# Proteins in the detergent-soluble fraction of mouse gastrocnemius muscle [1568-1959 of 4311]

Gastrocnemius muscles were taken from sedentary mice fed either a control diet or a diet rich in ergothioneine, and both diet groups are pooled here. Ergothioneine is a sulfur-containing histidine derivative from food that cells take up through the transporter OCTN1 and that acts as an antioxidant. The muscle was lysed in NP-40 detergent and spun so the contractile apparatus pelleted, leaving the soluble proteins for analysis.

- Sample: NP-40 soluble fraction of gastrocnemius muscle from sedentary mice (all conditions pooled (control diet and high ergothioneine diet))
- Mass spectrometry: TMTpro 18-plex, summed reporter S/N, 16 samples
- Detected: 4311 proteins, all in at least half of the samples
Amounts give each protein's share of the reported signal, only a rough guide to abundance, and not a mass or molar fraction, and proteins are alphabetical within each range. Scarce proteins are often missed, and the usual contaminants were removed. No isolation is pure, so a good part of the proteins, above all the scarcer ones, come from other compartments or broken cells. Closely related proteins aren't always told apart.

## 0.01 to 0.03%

| Gene name | Protein name |
| --- | --- |
| Abca8b | ABC-type organic anion transporter ABCA8B |
| Abcc1 | Multidrug resistance-associated protein 1 |
| Abhd14b | Protein ABHD14B |
| Acox3 | Peroxisomal acyl-coenzyme A oxidase 3 |
| Acsf3 | Malonate--CoA ligase ACSF3, mitochondrial |
| Actl6a | Actin-like protein 6A |
| Adck1 | AarF domain-containing protein kinase 1 |
| Ado | 2-aminoethanethiol dioxygenase |
| Adprs | ADP-ribosylhydrolase ARH3 |
| Aebp1 | Adipocyte enhancer-binding protein 1 |
| Afg1l | AFG1-like ATPase |
| Afm | Afamin |
| Agk | Acylglycerol kinase, mitochondrial |
| Aldh1l2 | Mitochondrial 10-formyltetrahydrofolate dehydrogenase |
| Alg5 | Dolichyl-phosphate beta-glucosyltransferase |
| Amy1 | Alpha-amylase 1 |
| Ank1 | Ankyrin-1 |
| Ankfy1 | Rabankyrin-5 |
| Anp32b | Acidic leucine-rich nuclear phosphoprotein 32 family member B |
| Ap3d1 | AP-3 complex subunit delta-1 |
| Api5 | Apoptosis inhibitor 5 |
| Apip | Methylthioribulose-1-phosphate dehydratase |
| Apoa4 | Apolipoprotein A-IV |
| Apoe | Apolipoprotein E |
| Arfgap2 | ADP-ribosylation factor GTPase-activating protein 2 |
| Arfgef1 | Brefeldin A-inhibited guanine nucleotide-exchange protein 1 |
| Arhgap17 | Rho GTPase-activating protein 17 |
| Arpc3 | Actin-related protein 2/3 complex subunit 3 |
| Arpc5 | Actin-related protein 2/3 complex subunit 5 |
| Ate1 | Arginyl-tRNA--protein transferase 1 |
| Atg7 | Ubiquitin-like modifier-activating enzyme ATG7 |
| Atp5f1d | ATP synthase F(1) complex subunit delta, mitochondrial |
| Atp6v1e1 | V-type proton ATPase subunit E 1 |
| Atp6v1h | V-type proton ATPase subunit H |
| Atp8a1 | Phospholipid-transporting ATPase IA |
| Atpaf1 | ATP synthase mitochondrial F1 complex assembly factor 1 |
| Atxn10 | Ataxin-10 |
| Babam2 | BRISC and BRCA1-A complex member 2 |
| Bak1 | Bcl-2 homologous antagonist/killer |
| Bckdk | Branched-chain alpha-ketoacid dehydrogenase kinase |
| Blvrb | Flavin reductase (NADPH) |
| Bola1 | BolA-like protein 1 |
| Bpnt2 | Golgi-resident adenosine 3',5'-bisphosphate 3'-phosphatase |
| C5 | Complement C5 |
| Ca1 | Carbonic anhydrase 1 |
| Carm1 | Histone-arginine methyltransferase CARM1 |
| Cbfb | Core-binding factor subunit beta |
| Cbr3 | Carbonyl reductase [NADPH] 3 |
| Ccar2 | Cell cycle and apoptosis regulator protein 2 |
| Ccdc43 | Coiled-coil domain-containing protein 43 |
| Ccdc51 | Mitochondrial potassium channel |
| Ccpg1 | Cell cycle progression protein 1 |
| Cd2ap | CD2-associated protein |
| Cdk16 | Cyclin-dependent kinase 16 |
| Cdk5rap3 | CDK5 regulatory subunit-associated protein 3 |
| Cemip2 | Cell surface hyaluronidase |
| Chmp4b | Charged multivesicular body protein 4b |
| Ciapin1 | Anamorsin |
| Clptm1 | Putative lipid scramblase CLPTM1 |
| Clu | Clusterin |
| Coasy | Bifunctional coenzyme A synthase |
| Cog7 | Conserved oligomeric Golgi complex subunit 7 |
| Col6a2 | Collagen alpha-2(VI) chain |
| Coq10a | Coenzyme Q10A |
| Cotl1 | Coactosin-like protein |
| Cox19 | Cytochrome c oxidase assembly protein COX19 |
| Cox5a | Cytochrome c oxidase subunit 5A, mitochondrial |
| Cspg4 | Chondroitin sulfate proteoglycan 4 |
| Cst3 | Cystatin-C |
| Ctbp1 | C-terminal-binding protein 1 |
| Ctnnb1 | Catenin beta-1 |
| Ctsl | Procathepsin L |
| Cyp51a1 | Lanosterol 14-alpha demethylase |
| Dctn2 | Dynactin subunit 2 |
| Ddx17 | Probable ATP-dependent RNA helicase DDX17 |
| Deptor | DEP domain-containing mTOR-interacting protein |
| Dhx9 | ATP-dependent RNA helicase A |
| Dis3 | Exosome complex exonuclease RRP44 |
| Dmac2l | ATP synthase subunit s, mitochondrial |
| Dnajc13 | DnaJ heat shock protein family (Hsp40) member C13 |
| Dnase1l1 | Deoxyribonuclease-1-like 1 |
| Drg1 | Developmentally-regulated GTP-binding protein 1 |
| Dstn | Destrin |
| Dync1li2 | Cytoplasmic dynein 1 light intermediate chain 2 |
| Dynll2 | Dynein light chain 2, cytoplasmic |
| Ears2 | Nondiscriminating glutamyl-tRNA synthetase EARS2, mitochondrial |
| Ecsit | Evolutionarily conserved-signaling intermediate in Toll pathway, mitochondrial |
| Edc4 | Enhancer of mRNA-decapping protein 4 |
| Eif2b2 | Translation initiation factor eIF2B subunit beta |
| Eif2b5 | Translation initiation factor eIF2B subunit epsilon |
| Eif2s3x | Eukaryotic translation initiation factor 2 subunit 3, X-linked |
| Eif4b | Eukaryotic translation initiation factor 4B |
| Eif4e | Eukaryotic translation initiation factor 4E |
| Elk4 | ETS domain-containing protein Elk-4 |
| Emc3 | ER membrane protein complex subunit 3 |
| Emc7 | Endoplasmic reticulum membrane protein complex subunit 7 |
| Epb41l3 | Band 4.1-like protein 3 |
| Epm2aip1 | EPM2A-interacting protein 1 |
| Epn2 | Epsin-2 |
| Etfrf1 | Electron transfer flavoprotein regulatory factor 1 |
| Ethe1 | Persulfide dioxygenase ETHE1, mitochondrial |
| Exoc3 | Exocyst complex component 3 |
| Exoc5 | Exocyst complex component 5 |
| Fabp5 | Fatty acid-binding protein 5 |
| Fahd2a | Oxaloacetate tautomerase Fahd2a, mitochondrial |
| Fam114a2 | Protein FAM114A2 |
| Fam120c | Constitutive coactivator of PPAR-gamma-like protein 2 |
| Farsa | Phenylalanine--tRNA ligase alpha subunit |
| Fbln1 | Fibulin-1 |
| Fbln2 | Fibulin-2 |
| Fgb | Fibrinogen beta chain |
| Fhip2a | FHF complex subunit HOOK interacting protein 2A |
| Filip1 | Filamin-A-interacting protein 1 |
| Fkbp5 | Peptidyl-prolyl cis-trans isomerase FKBP5 |
| Flnb | Filamin-B |
| Fnta | Protein farnesyltransferase/geranylgeranyltransferase type-1 subunit alpha |
| Focad | Focadhesin |
| Ganc | Neutral alpha-glucosidase C |
| Gbp7 | Guanylate-binding protein 7 |
| Ggct | Gamma-glutamylcyclotransferase |
| Glg1 | Golgi apparatus protein 1 |
| Glrx | Glutaredoxin-1 |
| Gm27029 | Predicted gene, 27029 |
| Gm43302 | Predicted gene 43302 |
| Gnao1 | Guanine nucleotide-binding protein G(o) subunit alpha |
| Grb2 | Growth factor receptor-bound protein 2 |
| Grpel1 | GrpE protein homolog 1, mitochondrial |
| Gstm7 | Glutathione S-transferase Mu 7 |
| Gvin1 | Interferon-induced very large GTPase 1 |
| H1-4 | Histone H1.4 |
| Hacd1 | Very-long-chain (3R)-3-hydroxyacyl-CoA dehydratase 1 |
| Hagh | Hydroxyacylglutathione hydrolase, mitochondrial |
| Hint2 | Adenosine 5'-monophosphoramidase HINT2 |
| Hnrnpdl | Heterogeneous nuclear ribonucleoprotein D-like |
| Hnrnpr | Heterogeneous nuclear ribonucleoprotein R |
| Homer1 | Homer protein homolog 1 |
| Il1rap | Interleukin-1 receptor accessory protein |
| Inhca | Inhibitor of carbonic anhydrase |
| Ipo4 | Importin-4 |
| Itga1 | Integrin alpha-1 |
| Itgb4 | Integrin beta-4 |
| Itih1 | Inter-alpha-trypsin inhibitor heavy chain H1 |
| Kcnj11 | ATP-sensitive inward rectifier potassium channel 11 |
| Khk | Ketohexokinase |
| Klc2 | Kinesin light chain |
| Klc4 | Kinesin light chain 4 |
| Lactb | Serine beta-lactamase-like protein LACTB, mitochondrial |
| Lactb2 | Endoribonuclease LACTB2 |
| Lama4 | Laminin subunit alpha-4 |
| Lamp1 | Lysosome-associated membrane glycoprotein 1 |
| Ldhd | Probable D-lactate dehydrogenase, mitochondrial |
| Lgalsl | Galectin-related protein |
| Limd1 | LIM domain-containing protein 1 |
| Lims2 | LIM and senescent cell antigen-like-containing domain protein 2 |
| Lrrc38 | Leucine-rich repeat-containing protein 38 |
| Luc7l2 | Putative RNA-binding protein Luc7-like 2 |
| Macf1 | Microtubule-actin cross-linking factor 1, isoforms 1/2/3/4 |
| Man2c1 | Alpha-mannosidase 2C1 |
| Manf | Mesencephalic astrocyte-derived neurotrophic factor |
| Maoa | Amine oxidase [flavin-containing] A |
| Map7d1 | MAP7 domain-containing protein 1 |
| Matr3 | Matrin-3 |
| Mcts1 | Malignant T-cell-amplified sequence 1 |
| Mettl26 | Methyltransferase-like 26 |
| Mettl7a1 | Methyltransferase-like 7A1 |
| Mfge8 | Lactadherin |
| Mgll | Monoglyceride lipase |
| Micu1 | Calcium uptake protein 1, mitochondrial |
| Mix23 | Protein MIX23 |
| Mlycd | Malonyl-CoA decarboxylase, mitochondrial |
| Mme | Neprilysin |
| Mob2 | MOB kinase activator 2 |
| Mrpl10 | Large ribosomal subunit protein uL10m |
| Mrpl19 | Large ribosomal subunit protein bL19m |
| Mrpl2 | Large ribosomal subunit protein uL2m |
| Mrpl21 | Large ribosomal subunit protein bL21m |
| Mrpl37 | Large ribosomal subunit protein mL37 |
| Mrpl47 | Large ribosomal subunit protein uL29m |
| Mrps10 | Small ribosomal subunit protein uS10m |
| Mrps23 | Small ribosomal subunit protein mS23 |
| Mrps26 | Small ribosomal subunit protein mS26 |
| Mrps6 | Small ribosomal subunit protein bS6m |
| Mrps9 | Small ribosomal subunit protein uS9m |
| Msi2 | RNA-binding protein Musashi homolog 2 |
| Msrb2 | Methionine-R-sulfoxide reductase B2, mitochondrial |
| mt-Nd2 | NADH-ubiquinone oxidoreductase chain 2 |
| Mtch1 | Mitochondrial carrier homolog 1 |
| Mtif2 | Translation initiation factor IF-2, mitochondrial |
| Mtnd1 | NADH-ubiquinone oxidoreductase chain 1 |
| Mtr | Methionine synthase |
| Myh10 | Myosin-10 |
| Myo18a | Unconventional myosin-XVIIIa |
| Mypn | Myopalladin |
| Naa10 | N-alpha-acetyltransferase 10 |
| Nans | N-acetylneuraminate-9-phosphate synthase |
| Nap1l4 | Nucleosome assembly protein 1-like 4 |
| Ndufa1 | NADH dehydrogenase [ubiquinone] 1 alpha subcomplex subunit 1 |
| Ndufa11 | NADH dehydrogenase [ubiquinone] 1 alpha subcomplex subunit 11 |
| Ndufaf2 | NADH dehydrogenase [ubiquinone] 1 alpha subcomplex assembly factor 2 |
| Ndufb3 | NADH dehydrogenase [ubiquinone] 1 beta subcomplex subunit 3 |
| Ndufs6 | NADH dehydrogenase [ubiquinone] iron-sulfur protein 6, mitochondrial |
| Nfu1 | NFU1 iron-sulfur cluster scaffold homolog, mitochondrial |
| Nit1 | Deaminated glutathione amidase |
| Nmnat3 | Nicotinamide/nicotinic acid mononucleotide adenylyltransferase 3 |
| Nono | Non-POU domain-containing octamer-binding protein |
| Nrap | Nebulin-related-anchoring protein |
| Nt5c | 5'(3')-deoxyribonucleotidase, cytosolic type |
| Nudcd1 | NudC domain-containing protein 1 |
| Nutf2 | Nuclear transport factor 2 |
| Nxn | Nucleoredoxin |
| Ociad1 | OCIA domain-containing protein 1 |
| Osbpl1a | Oxysterol-binding protein-related protein 1 |
| Otud4 | OTU domain-containing protein 4 |
| Oxnad1 | Oxidoreductase NAD-binding domain-containing protein 1 |
| Pacsin2 | Protein kinase C and casein kinase substrate in neurons protein 2 |
| Paip1 | Polyadenylate-binding protein-interacting protein 1 |
| Paox | Peroxisomal N(1)-acetyl-spermine/spermidine oxidase |
| Pcm1 | Pericentriolar material 1 protein |
| Pcyt1a | Choline-phosphate cytidylyltransferase A |
| Pds5b | Sister chromatid cohesion protein PDS5 homolog B |
| Pef1 | Peflin |
| Pfdn2 | Prefoldin subunit 2 |
| Pfdn5 | Prefoldin subunit 5 |
| Pin1 | Peptidyl-prolyl cis-trans isomerase NIMA-interacting 1 |
| Pla2g6 | 85/88 kDa calcium-independent phospholipase A2 |
| Plxna1 | Plexin-A1 |
| Ppat | Amidophosphoribosyltransferase |
| Ppip5k1 | Inositol hexakisphosphate and diphosphoinositol-pentakisphosphate kinase 1 |
| Ppp1cb | Serine/threonine-protein phosphatase PP1-beta catalytic subunit |
| Ppp2r5c | Serine/threonine-protein phosphatase 2A 56 kDa regulatory subunit gamma isoform |
| Ppp2r5e | Serine/threonine-protein phosphatase 2A 56 kDa regulatory subunit epsilon isoform |
| Prpf19 | Pre-mRNA-processing factor 19 |
| Prpsap1 | Phosphoribosyl pyrophosphate synthase-associated protein 1 |
| Psmb6 | Proteasome subunit beta type-6 |
| Psmg2 | Proteasome assembly chaperone 2 |
| Ptges3 | Prostaglandin E synthase 3 |
| Ptgis | Prostacyclin synthase |
| Ptpn1 | Tyrosine-protein phosphatase non-receptor type 1 |
| Purb | Transcriptional regulator protein Pur-beta |
| Rab3gap1 | Rab3 GTPase-activating protein catalytic subunit |
| Rab5a | Ras-related protein Rab-5A |
| Rabgap1 | Rab GTPase-activating protein 1 |
| Rabggtb | Geranylgeranyl transferase type-2 subunit beta |
| Rac1 | Ras-related C3 botulinum toxin substrate 1 |
| Rala | Ras-related protein Ral-A |
| Ralb | Ras-related protein Ral-B |
| Ranbp1 | Ran-specific GTPase-activating protein |
| Rap2c | Ras-related protein Rap-2c |
| Rapgef1 | Rap guanine nucleotide exchange factor (GEF) 1 |
| Rbmx | RNA-binding motif protein, X chromosome |
| Rhot1 | Mitochondrial Rho GTPase 1 |
| Rhot2 | Mitochondrial Rho GTPase 2 |
| Ric8a | Chaperone Ric-8A |
| Rpl13a | Large ribosomal subunit protein uL13 |
| Rpl15 | Large ribosomal subunit protein eL15 |
| Rpl17 | Large ribosomal subunit protein uL22 |
| Rpl18a | Large ribosomal subunit protein eL20 |
| Rpl23 | Large ribosomal subunit protein uL14 |
| Rpl27 | Large ribosomal subunit protein eL27 |
| Rpl34 | Large ribosomal subunit protein eL34 |
| Rpl5 | Large ribosomal subunit protein uL18 |
| Rpn2 | Dolichyl-diphosphooligosaccharide--protein glycosyltransferase subunit 2 |
| Rps15a | Small ribosomal subunit protein uS8 |
| Rps17 | Small ribosomal subunit protein eS17 |
| Rps21 | Small ribosomal subunit protein eS21 |
| Rps23 | Small ribosomal subunit protein uS12 |
| Rps5 | Small ribosomal subunit protein uS7 |
| Rps6 | Small ribosomal subunit protein eS6 |
| Rps6kb1 | Ribosomal protein S6 kinase beta-1 |
| Rps6kb2 | Ribosomal protein S6 kinase beta-2 |
| Rps7 | Small ribosomal subunit protein eS7 |
| Rragb | Ras-related GTP-binding protein B |
| Rras2 | Ras-related protein R-Ras2 |
| Rsu1 | Ras suppressor protein 1 |
| RtcA | RNA 3'-terminal phosphate cyclase |
| Rwdd1 | RWD domain-containing protein 1 |
| Sars2 | Serine--tRNA ligase, mitochondrial |
| Sccpdh | Saccharopine dehydrogenase-like oxidoreductase |
| Sdhc | Succinate dehydrogenase cytochrome b560 subunit, mitochondrial |
| Sec23ip | SEC23-interacting protein |
| Sec24b | Sec24-related gene family, member B (S. cerevisiae) |
| Sephs1 | Selenide, water dikinase 1 |
| Septin9 | Septin-9 |
| Serpinb9 | Leukocyte elastase inhibitor |
| Serpine2 | Glia-derived nexin |
| Setd3 | Actin-histidine N-methyltransferase |
| Setd7 | Histone-lysine N-methyltransferase SETD7 |
| Sf3a1 | Splicing factor 3A subunit 1 |
| Sf3b1 | Splicing factor 3B subunit 1 |
| Sfpq | Splicing factor, proline- and glutamine-rich |
| Skic3 | Superkiller complex protein 3 |
| Slc25a24 | Mitochondrial adenyl nucleotide antiporter SLC25A24 |
| Slc2a1 | Solute carrier family 2, facilitated glucose transporter member 1 |
| Slc2a4 | Solute carrier family 2, facilitated glucose transporter member 4 |
| Slirp | SRA stem-loop-interacting RNA-binding protein, mitochondrial |
| Smyd2 | N-lysine methyltransferase SMYD2 |
| Snf8 | Vacuolar-sorting protein SNF8 |
| Snrnp70 | U1 small nuclear ribonucleoprotein 70 kDa |
| Snrpn | Small nuclear ribonucleoprotein-associated protein N |
| Snx1 | Sorting nexin-1 |
| Snx12 | Sorting nexin-12 |
| Spg7 | Mitochondrial inner membrane m-AAA protease component paraplegin |
| Srp54 | Signal recognition particle subunit SRP54 |
| Srp68 | Signal recognition particle subunit SRP68 |
| Srprb | Signal recognition particle receptor subunit beta |
| Srrm1 | Serine/arginine repetitive matrix protein 1 |
| Srsf6 | Serine/arginine-rich splicing factor 6 |
| Stoml2 | Stomatin-like protein 2, mitochondrial |
| Stt3a | Dolichyl-diphosphooligosaccharide--protein glycosyltransferase subunit STT3A |
| Supv3l1 | ATP-dependent RNA helicase SUPV3L1, mitochondrial |
| Surf4 | Surfeit locus protein 4 |
| Taco1 | Translational activator of cytochrome c oxidase 1 |
| Tbc1d15 | TBC1 domain family member 15 |
| Tbc1d17 | TBC1 domain family member 17 |
| Tbc1d24 | TBC1 domain family member 24 |
| Tbc1d4 | TBC1 domain family member 4 |
| Tbcel | Tubulin-specific chaperone cofactor E-like protein |
| Tfg | TFG protein |
| Tha1 | L-threonine aldolase |
| Thbs1 | Thrombospondin-1 |
| Them6 | Protein THEM6 |
| Tial1 | Nucleolysin TIAR |
| Timm13 | Mitochondrial import inner membrane translocase subunit Tim13 |
| Tkfc | Triokinase/FMN cyclase |
| Tmem109 | Voltage-gated monoatomic cation channel TMEM109 |
| Tmem126a | Transmembrane protein 126A |
| Tmem17 | Transmembrane protein 17 |
| Tmem38b | Trimeric intracellular cation channel type B |
| Tnpo3 | Transportin-3 |
| Tollip | Toll-interacting protein |
| Tomm40 | Mitochondrial import receptor subunit TOM40 homolog |
| Trak2 | ####Trafficking protein, kinesin-binding 2 |
| Trappc11 | Trafficking protein particle complex subunit 11 |
| Trim16 | Tripartite motif-containing protein 16 |
| Trip12 | E3 ubiquitin-protein ligase TRIP12 |
| Tsc2 | Tuberin |
| Ttc38 | Tetratricopeptide repeat protein 38 |
| Ttr | Transthyretin |
| Tubb6 | Tubulin beta-6 chain |
| Txndc12 | Thioredoxin domain-containing protein 12 |
| Txndc17 | Thioredoxin domain-containing protein 17 |
| Uap1l1 | UDP-N-acetylhexosamine pyrophosphorylase-like protein 1 |
| Ube2d3 | Ubiquitin-conjugating enzyme E2 D3 |
| Ube2v2 | Ubiquitin-conjugating enzyme E2 variant 2 |
| Ube4a | Ubiquitin conjugation factor E4 A |
| Ube4b | Ubiquitin conjugation factor E4 B |
| Ubfd1 | Ubiquitin domain-containing protein UBFD1 |
| Ugdh | UDP-glucose 6-dehydrogenase |
| Vars2 | Valine--tRNA ligase, mitochondrial |
| Vps28 | Vacuolar protein sorting-associated protein 28 homolog |
| Wbp2 | WW domain-binding protein 2 |
| Wdr26 | WD repeat-containing protein 26 |
| Wdr44 | WD repeat-containing protein 44 |
| Wdsub1 | WD repeat, SAM and U-box domain-containing protein 1 |
| Zc3h15 | Zinc finger CCCH domain-containing protein 15 |
| Znfx1 | NFX1-type zinc finger-containing protein 1 |

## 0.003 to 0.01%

| Gene name | Name |
| --- | --- |
| Acp1 | Low molecular weight phosphotyrosine protein phosphatase |
| Actr10 | Actin-related protein 10 |
| Actr2 | Actin-related protein 2 |
| Ap1g1 | AP-1 complex subunit gamma-1 |
| Ap2s1 | AP-2 complex subunit sigma |
| Arhgef7 | Rho guanine nucleotide exchange factor 7 |
| Arl1 | ADP-ribosylation factor-like protein 1 |
| Armc8 | Armadillo repeat-containing protein 8 |
| Bag1 | BAG family molecular chaperone regulator 1 |
| Btf3l4 | Transcription factor BTF3 homolog 4 |
| Cdc123 | Translation initiation factor eIF2 assembly protein |
| Cdk5 | Cyclin-dependent kinase 5 |
| Clpp | ATP-dependent Clp protease proteolytic subunit, mitochondrial |
| Cox7a2l | Cytochrome c oxidase subunit 7A2-like, mitochondrial |
| Crym | Ketimine reductase mu-crystallin |
| Cyfip1 | Cytoplasmic FMR1-interacting protein 1 |
| Cyth1 | Cytohesin-1 |
| Dcun1d2 | DCN1-like protein 2 |
| Gga1 | ADP-ribosylation factor-binding protein GGA1 |
| Gpam | Glycerol-3-phosphate acyltransferase 1, mitochondrial |
| Hint1 | Adenosine 5'-monophosphoramidase HINT1 |
| Itpa | Inosine triphosphate pyrophosphatase |
| Klhl22 | Kelch-like protein 22 |
| Lsmem2 | Leucine-rich single-pass membrane protein 2 |
| Lypla1 | Acyl-protein thioesterase 1 |
| Lztfl1 | Leucine zipper transcription factor-like protein 1 |
| Mgst1 | Microsomal glutathione S-transferase 1 |
| Mkln1 | Muskelin |
| Mob1b | MOB kinase activator 1B |
| Mrpl48 | 39S ribosomal protein L48, mitochondrial |
| Otud6b | Deubiquitinase OTUD6B |
| Plcg1 | 1-phosphatidylinositol 4,5-bisphosphate phosphodiesterase gamma-1 |
| Rpl14 | Large ribosomal subunit protein eL14 |
| S100a13 | Protein S100-A13 |
| Sbds | Ribosome maturation protein SBDS |
| Tmx4 | Thioredoxin-related transmembrane protein 4 |